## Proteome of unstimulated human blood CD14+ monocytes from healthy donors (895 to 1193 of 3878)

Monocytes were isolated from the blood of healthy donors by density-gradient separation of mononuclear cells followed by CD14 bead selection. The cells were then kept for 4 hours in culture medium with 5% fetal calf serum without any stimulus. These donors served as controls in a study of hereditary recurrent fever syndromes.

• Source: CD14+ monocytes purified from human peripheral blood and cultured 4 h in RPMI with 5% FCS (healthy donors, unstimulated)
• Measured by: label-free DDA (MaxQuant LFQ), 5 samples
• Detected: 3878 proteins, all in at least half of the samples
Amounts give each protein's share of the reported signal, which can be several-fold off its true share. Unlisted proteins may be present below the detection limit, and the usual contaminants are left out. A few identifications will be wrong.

gene_name,description,abundance (ppm),found_in
PDLIM2,PDZ and LIM domain protein 2,90,5/5
EIF3I,Eukaryotic translation initiation factor 3 subunit I,90,5/5
PFAS,Phosphoribosylformylglycinamidine synthase,90,5/5
RPL27,Large ribosomal subunit protein eL27,89,5/5
FLOT1,Flotillin-1,89,5/5
AHCYL1,S-adenosylhomocysteine hydrolase-like protein 1,89,5/5
ATAD3A,ATPase family AAA domain-containing protein 3A,89,5/5
MOB1A/MOB1B,MOB kinase activator 1A,89,5/5
ATOX1,Copper transport protein ATOX1,88,5/5
API5,Apoptosis inhibitor 5,88,5/5
ACSL1,Long-chain-fatty-acid--CoA ligase 1,88,5/5
IDH3A,"Isocitrate dehydrogenase [NAD] subunit alpha, mitochondrial",88,5/5
CTSC,Dipeptidyl peptidase 1,88,5/5
SNU13,NHP2-like protein 1,88,5/5
SERPINA3,Alpha-1-antichymotrypsin,88,5/5
DYNLRB1,Dynein light chain roadblock-type 1,87,5/5
Fau,Ubiquitin-like FUBI-ribosomal protein eS30 fusion protein,87,5/5
PDHA1,"Pyruvate dehydrogenase E1 component subunit alpha, somatic form, mitochondrial",87,5/5
BLVRA,Biliverdin reductase A,87,5/5
SART3,"Spliceosome associated factor 3, U4/U6 recycling protein",87,5/5
H1-0,Histone H1.0,87,5/5
DOCK8,Dedicator of cytokinesis protein 8,86,5/5
SRPRB,Signal recognition particle receptor subunit beta,86,5/5
ACAT2,"Acetyl-CoA acetyltransferase, cytosolic",86,5/5
ARID1A,AT-rich interactive domain-containing protein 1A,86,5/5
SNRPD3,Small nuclear ribonucleoprotein Sm D3,86,5/5
PRPF40A,Pre-mRNA-processing factor 40 homolog A,86,5/5
EDF1,Endothelial differentiation-related factor 1,86,5/5
H2BC14,Histone H2B type 1-M,86,5/5
GRIPAP1,GRIP1-associated protein 1,85,5/5
HCK,Tyrosine-protein kinase HCK,85,5/5
SNX1,Sorting nexin-1,85,5/5
ADD3,Gamma-adducin,85,5/5
FASN,Fatty acid synthase,84,5/5
TUBA1C,Tubulin alpha-1C chain,84,5/5
SH3GLB1,Endophilin-B1,84,5/5
STX11,Syntaxin-11,84,5/5
DDX1,ATP-dependent RNA helicase DDX1,84,5/5
RPE,Ribulose-phosphate 3-epimerase,84,5/5
SLC2A3/SLC2A14,"Solute carrier family 2, facilitated glucose transporter member 3",84,5/5
SPECC1,Cytospin-B,84,5/5
HMOX2,Heme oxygenase 2,84,5/5
VAV1,Proto-oncogene vav,84,5/5
CCDC88A,Girdin,84,5/5
RBBP7,Histone-binding protein RBBP7,84,5/5
FBL,rRNA 2'-O-methyltransferase fibrillarin,84,5/5
RAB8A,Ras-related protein Rab-8A,83,5/5
SUCLG1,"Succinate--CoA ligase [ADP/GDP-forming] subunit alpha, mitochondrial",83,5/5
TTLL12,Tubulin--tyrosine ligase-like protein 12,83,5/5
GNS,N-acetylglucosamine-6-sulfatase,83,5/5
NUCB2,Nucleobindin-2,83,5/5
UNC13D,Protein unc-13 homolog D,83,5/5
RARS1,"Arginine--tRNA ligase, cytoplasmic",82,5/5
PABPN1/BCL2L2,Polyadenylate-binding protein 2,82,5/5
ELMO1,Engulfment and cell motility protein 1,82,5/5
SIRPA,Tyrosine-protein phosphatase non-receptor type substrate 1,82,5/5
MYL1/MYL3,"Myosin light chain 1/3, skeletal muscle isoform",81,5/5
DNAJC8,DnaJ homolog subfamily C member 8,81,5/5
SMARCA2,SWI/SNF-related matrix-associated actin-dependent regulator of chromatin subfamily A member 2,81,5/5
ALDH9A1,4-trimethylaminobutyraldehyde dehydrogenase,81,5/5
FLNC,Filamin-C,81,5/5
ICAM3,Intercellular adhesion molecule 3,81,5/5
NDRG1,Protein NDRG1,81,5/5
BACC1,BPTF-associated chromatin complex component 1,81,5/5
ATP6V1C1,V-type proton ATPase subunit C 1,80,5/5
RPL36,Large ribosomal subunit protein eL36,80,5/5
RPL13A,Large ribosomal subunit protein uL13,80,5/5
GRHPR,Glyoxylate reductase/hydroxypyruvate reductase,80,5/5
PPP2CA,Serine/threonine-protein phosphatase 2A catalytic subunit alpha isoform,79,5/5
PDHB,"Pyruvate dehydrogenase E1 component subunit beta, mitochondrial",79,5/5
ERLIN2,Erlin-2,79,5/5
TRAF3IP3,TRAF3-interacting JNK-activating modulator,79,5/5
RAD50,DNA repair protein RAD50,79,5/5
ATXN2L,Ataxin-2-like protein,79,5/5
MPST,3-mercaptopyruvate sulfurtransferase,78,5/5
FGD3,"FYVE, RhoGEF and PH domain-containing protein 3",78,5/5
NDUFS3,"NADH dehydrogenase [ubiquinone] iron-sulfur protein 3, mitochondrial",78,5/5
EIF2S3/EIF2S3B,Eukaryotic translation initiation factor 2 subunit 3,78,5/5
SMAP2,Stromal membrane-associated protein 2,78,5/5
DDX19B/DDX19A,ATP-dependent RNA helicase DDX19B,78,5/5
RPL35,Large ribosomal subunit protein uL29,78,5/5
CSNK2A1/CSNK2A3,Casein kinase II subunit alpha,78,5/5
TXNRD1,"Thioredoxin reductase 1, cytoplasmic",78,5/5
TKFC,Triokinase/FMN cyclase,78,5/5
NFKB1,Nuclear factor NF-kappa-B p105 subunit,77,5/5
CYB5R3,NADH-cytochrome b5 reductase 3,77,5/5
TFAM,"Transcription factor A, mitochondrial",77,5/5
CCDC22,Coiled-coil domain-containing protein 22,77,5/5
UBA7,Ubiquitin-like modifier-activating enzyme 7,77,5/5
SULT1A4/SULT1A3,Sulfotransferase 1A4,77,5/5
RPL21,Large ribosomal subunit protein eL21,77,5/5
PTPRJ,Receptor-type tyrosine-protein phosphatase eta,76,5/5
COPB1,Coatomer subunit beta,76,5/5
DHX15,ATP-dependent RNA helicase DHX15,76,5/5
PRPF19,Pre-mRNA-processing factor 19,76,5/5
FDPS,Farnesyl pyrophosphate synthase,76,5/5
ARCN1,Coatomer subunit delta,76,5/5
NUP50,Nuclear pore complex protein Nup50,76,5/5
RBM25,RNA-binding protein 25,76,5/5
TCEA1,Transcription elongation factor A protein 1,75,5/5
FUBP3,Far upstream element-binding protein 3,75,5/5
RAB2A,Ras-related protein Rab-2A,75,5/5
NUDC,Nuclear migration protein nudC,75,5/5
ATP6V1D,V-type proton ATPase subunit D,75,5/5
POLDIP3,Polymerase delta-interacting protein 3,75,5/5
CUTA,Protein CutA,75,5/5
ITGB1,Integrin beta-1,75,5/5
EMD,Emerin,75,5/5
DENR,Density-regulated protein,75,5/5
EDC4,Enhancer of mRNA-decapping protein 4,75,5/5
VPS35,Vacuolar protein sorting-associated protein 35,74,5/5
ARHGAP17,Rho GTPase-activating protein 17,74,5/5
TXNL1,Thioredoxin-like protein 1,74,5/5
EIF2S2,Eukaryotic translation initiation factor 2 subunit 2,74,5/5
PUF60,Poly(U)-binding-splicing factor PUF60,74,5/5
AIP,AH receptor-interacting protein,73,5/5
RBM8A,RNA-binding protein 8A,73,5/5
PNP,Purine nucleoside phosphorylase,73,5/5
SART1,U4/U6.U5 tri-snRNP-associated protein 1,73,5/5
RPS13,Small ribosomal subunit protein uS15,73,5/5
PPIF,"Peptidyl-prolyl cis-trans isomerase F, mitochondrial",73,5/5
ELMO2,Engulfment and cell motility protein 2,73,5/5
RPL23,Large ribosomal subunit protein uL14,73,5/5
STK24,Serine/threonine-protein kinase 24,73,5/5
PAK1,Serine/threonine-protein kinase PAK 1,72,5/5
GNAI3,Guanine nucleotide-binding protein G(i) subunit alpha-3,72,5/5
LARP1,La-related protein 1,72,5/5
HNMT,Histamine N-methyltransferase,72,5/5
TAP1,Antigen peptide transporter 1,72,5/5
DNAJB11,DnaJ homolog subfamily B member 11,72,5/5
PAPSS1,Bifunctional 3'-phosphoadenosine 5'-phosphosulfate synthase 1,72,5/5
NUDT21,Cleavage and polyadenylation specificity factor subunit 5,72,5/5
SEC61B,Protein transport protein Sec61 subunit beta,72,5/5
TXNDC12,Thioredoxin domain-containing protein 12,71,5/5
STOML2,"Stomatin-like protein 2, mitochondrial",71,5/5
AIFM1,"Apoptosis-inducing factor 1, mitochondrial",71,5/5
NEK9,Serine/threonine-protein kinase Nek9,71,5/5
RAB27A,Ras-related protein Rab-27A,71,5/5
HLA-C,"HLA class I histocompatibility antigen, C alpha chain",71,5/5
KLC1,Kinesin light chain 1,71,5/5
GOT2,"Aspartate aminotransferase, mitochondrial",70,5/5
EIF3B,Eukaryotic translation initiation factor 3 subunit B,70,5/5
DNM1L,Dynamin-1-like protein,70,5/5
ADSL,Adenylosuccinate lyase,70,5/5
CUX1,Homeobox protein cut-like 1,70,5/5
SARS1,"Serine--tRNA ligase, cytoplasmic",70,5/5
PKN1,Serine/threonine-protein kinase N1,70,5/5
RPL34,Large ribosomal subunit protein eL34,69,5/5
GYG1,Glycogenin-1,69,5/5
GET3,ATPase GET3,69,5/5
TPP2,Tripeptidyl-peptidase 2,69,5/5
SEC23IP,SEC23-interacting protein,69,5/5
NINL,Ninein-like protein,69,4/5
FYB1,FYN-binding protein 1,69,5/5
CZIB,CXXC motif containing zinc binding protein,68,5/5
PPBP,Platelet basic protein,68,5/5
AARS1,"Alanine--tRNA ligase, cytoplasmic",68,5/5
COX7C,"Cytochrome c oxidase subunit 7C, mitochondrial",68,5/5
RTN1,Reticulon-1,68,5/5
SDHB,"Succinate dehydrogenase [ubiquinone] iron-sulfur subunit, mitochondrial",67,5/5
SNCA,Alpha-synuclein,67,5/5
MAPKAPK3,MAP kinase-activated protein kinase 3,67,5/5
ACTR1A,Alpha-centractin,67,5/5
RPS15,Small ribosomal subunit protein uS19,67,5/5
ATP6V1H,V-type proton ATPase subunit H,67,5/5
DYNC1LI1,Cytoplasmic dynein 1 light intermediate chain 1,67,5/5
PITPNB,Phosphatidylinositol transfer protein beta isoform,67,5/5
PSMD13,26S proteasome non-ATPase regulatory subunit 13,67,5/5
DDRGK1,DDRGK domain-containing protein 1,66,5/5
MT-CO2,Cytochrome c oxidase subunit 2,66,5/5
RANGAP1,Ran GTPase-activating protein 1,66,5/5
F13A1,Coagulation factor XIII A chain,66,5/5
IK,Protein Red,66,5/5
MAP2K1,Dual specificity mitogen-activated protein kinase kinase 1,66,5/5
PIP4K2A,Phosphatidylinositol 5-phosphate 4-kinase type-2 alpha,66,5/5
RPS16,Small ribosomal subunit protein uS9,66,5/5
RPS6KA3,Ribosomal protein S6 kinase alpha-3,65,5/5
MBNL1,Muscleblind-like protein 1,65,5/5
PDLIM1,PDZ and LIM domain protein 1,65,5/5
RNF213,E3 ubiquitin-protein ligase RNF213,65,5/5
LRCH4,Leucine-rich repeat and calponin homology domain-containing protein 4,65,5/5
SLC27A3,Long-chain fatty acid transport protein 3,65,5/5
NUDT5,ADP-sugar pyrophosphatase,65,5/5
DDX42,ATP-dependent RNA helicase DDX42,64,5/5
SUGT1,Protein SGT1 homolog,64,5/5
ASAH1,Acid ceramidase,64,5/5
CSE1L,Exportin-2,64,5/5
SON,Protein SON,64,5/5
ECHDC1,Ethylmalonyl-CoA decarboxylase,64,5/5
SQSTM1,Sequestosome-1,64,5/5
PPP1R7,Protein phosphatase 1 regulatory subunit 7,64,5/5
FLOT2,Flotillin-2,64,5/5
COPS4,COP9 signalosome complex subunit 4,64,5/5
MARS1,"Methionine--tRNA ligase, cytoplasmic",64,5/5
RACK1,Small ribosomal subunit protein RACK1,64,5/5
PSMD2,26S proteasome non-ATPase regulatory subunit 2,64,5/5
SRP68,Signal recognition particle subunit SRP68,63,5/5
DKC1,H/ACA ribonucleoprotein complex subunit DKC1,63,5/5
PSMD11,26S proteasome non-ATPase regulatory subunit 11,63,5/5
RPS23,Small ribosomal subunit protein uS12,63,5/5
SEPTIN6,Septin-6,63,5/5
PRKACA,cAMP-dependent protein kinase catalytic subunit alpha,63,5/5
NDUFB9,NADH dehydrogenase [ubiquinone] 1 beta subcomplex subunit 9,63,5/5
SLC25A6/SLC25A4,ADP/ATP translocase 3,63,5/5
PRRC2C,Protein PRRC2C,63,5/5
CHMP4A,Charged multivesicular body protein 4a,63,5/5
SSR4,Translocon-associated protein subunit delta,63,5/5
SEPHS1,"Selenide, water dikinase 1",63,5/5
ELANE,Neutrophil elastase,63,5/5
CYFIP1,Cytoplasmic FMR1-interacting protein 1,62,5/5
ATP5MK,"ATP synthase F(0) complex subunit k, mitochondrial",62,5/5
HVCN1,Voltage-gated hydrogen channel 1,62,5/5
SFXN3,Sideroflexin-3,62,5/5
TOP2B,DNA topoisomerase 2-beta,62,5/5
ZC3HAV1,Zinc finger CCCH-type antiviral protein 1,62,5/5
NAMPT,Nicotinamide phosphoribosyltransferase,61,5/5
IKBKG,NF-kappa-B essential modulator,61,5/5
PDCD5,Programmed cell death protein 5,61,5/5
PPM1F,Protein phosphatase 1F,61,5/5
SDCBP,Syntenin-1,61,5/5
ELF1,ETS-related transcription factor Elf-1,61,5/5
APOC3,Apolipoprotein C-III,61,5/5
DNAJC9,DnaJ homolog subfamily C member 9,61,5/5
PTPA,Serine/threonine-protein phosphatase 2A activator,61,5/5
RAD21,Double-strand-break repair protein rad21 homolog,61,5/5
TBC1D5,TBC1 domain family member 5,60,5/5
SNRPC,U1 small nuclear ribonucleoprotein C,60,5/5
OXCT1,"Succinyl-CoA:3-ketoacid coenzyme A transferase 1, mitochondrial",60,5/5
SLC3A2,Amino acid transporter heavy chain SLC3A2,60,5/5
SCAMP3,Secretory carrier-associated membrane protein 3,60,5/5
TARDBP,TAR DNA-binding protein 43,60,5/5
OLA1,Obg-like ATPase 1,60,5/5
ECI1,"Enoyl-CoA delta isomerase 1, mitochondrial",60,5/5
OPA1,"Dynamin-like GTPase OPA1, mitochondrial",60,5/5
STIM1,Stromal interaction molecule 1,60,5/5
PRPF6,Pre-mRNA-processing factor 6,60,5/5
NDUFA5,NADH dehydrogenase [ubiquinone] 1 alpha subcomplex subunit 5,60,5/5
PSMB4,Proteasome subunit beta type-4,59,5/5
SMARCE1,SWI/SNF-related matrix-associated actin-dependent regulator of chromatin subfamily E member 1,59,5/5
TOMM22,Mitochondrial import receptor subunit TOM22 homolog,59,5/5
CIRBP,Cold-inducible RNA-binding protein,59,5/5
RPL38,Large ribosomal subunit protein eL38,59,5/5
CHMP2A,Charged multivesicular body protein 2a,59,5/5
CEBPB,CCAAT/enhancer-binding protein beta,59,5/5
GIMAP1,GTPase IMAP family member 1,59,5/5
SWAP70,Switch-associated protein 70,59,5/5
GSS,Glutathione synthetase,59,5/5
Eif3e,Eukaryotic translation initiation factor 3 subunit E,59,5/5
CPSF6,Cleavage and polyadenylation specificity factor subunit 6,59,5/5
TUBA1A,Tubulin alpha-1A chain,59,5/5
HSPH1,Heat shock protein 105 kDa,59,5/5
XPO1,Exportin-1,59,5/5
NDUFA2,NADH dehydrogenase [ubiquinone] 1 alpha subcomplex subunit 2,59,5/5
TCOF1,Treacle protein,58,5/5
RPRD1B,Regulation of nuclear pre-mRNA domain-containing protein 1B,58,5/5
SF3A2,Splicing factor 3A subunit 2,58,5/5
LSM3,U6 snRNA-associated Sm-like protein LSm3,58,5/5
PAXX,Protein PAXX,58,5/5
FIP1L1,Pre-mRNA 3'-end-processing factor FIP1,58,5/5
ACTL6A,Actin-like protein 6A,58,5/5
PSMD1,26S proteasome non-ATPase regulatory subunit 1,58,5/5
SRI,Sorcin,58,5/5
DNAJA1,DnaJ homolog subfamily A member 1,58,5/5
EPS15,Epidermal growth factor receptor substrate 15,57,5/5
NUCB1,Nucleobindin-1,57,5/5
CSTF2T,Cleavage stimulation factor subunit 2 tau variant,57,5/5
NDUFB10,NADH dehydrogenase [ubiquinone] 1 beta subcomplex subunit 10,57,5/5
LRP1,Prolow-density lipoprotein receptor-related protein 1,57,5/5
SNX27,Sorting nexin-27,57,5/5
DDX21,Nucleolar RNA helicase 2,57,5/5
GDI1,Rab GDP dissociation inhibitor alpha,57,5/5
SLIRP,"SRA stem-loop-interacting RNA-binding protein, mitochondrial",57,5/5
PPP1R8,Nuclear inhibitor of protein phosphatase 1,57,5/5
GIMAP8,GTPase IMAP family member 8,56,5/5
LPXN,Leupaxin,56,5/5
EIF6,Eukaryotic translation initiation factor 6,56,5/5
UBQLN1,Ubiquilin-1,56,5/5
DARS1,"Aspartate--tRNA ligase, cytoplasmic",56,5/5
DDB1,DNA damage-binding protein 1,56,5/5
TAOK3,Serine/threonine-protein kinase TAO3,56,5/5
U2SURP,U2 snRNP-associated SURP motif-containing protein,56,5/5
TUBB1,Tubulin beta-1 chain,56,5/5
COPB2,Coatomer subunit beta',55,5/5
ACAP2,"Arf-GAP with coiled-coil, ANK repeat and PH domain-containing protein 2",55,5/5
PFDN2,Prefoldin subunit 2,55,5/5
ZC3H4,Zinc finger CCCH domain-containing protein 4,55,5/5
SF3B3,Splicing factor 3B subunit 3,55,5/5
NDUFV2,"NADH dehydrogenase [ubiquinone] flavoprotein 2, mitochondrial",55,5/5
EIF3F,Eukaryotic translation initiation factor 3 subunit F,55,5/5
SEC23B,Protein transport protein Sec23B,55,5/5
PRRC1,Protein PRRC1,55,5/5
MEFV,Pyrin,55,5/5
AP3D1,AP-3 complex subunit delta-1,55,5/5
SNRPA1,U2 small nuclear ribonucleoprotein A',55,5/5
SRSF5,Serine/arginine-rich splicing factor 5,55,5/5
HARS1,"Histidine--tRNA ligase, cytoplasmic",55,5/5
SMARCD2,SWI/SNF-related matrix-associated actin-dependent regulator of chromatin subfamily D member 2,55,5/5
GORASP2,Golgi reassembly-stacking protein 2,55,5/5
NSUN2,RNA cytosine C(5)-methyltransferase NSUN2,55,5/5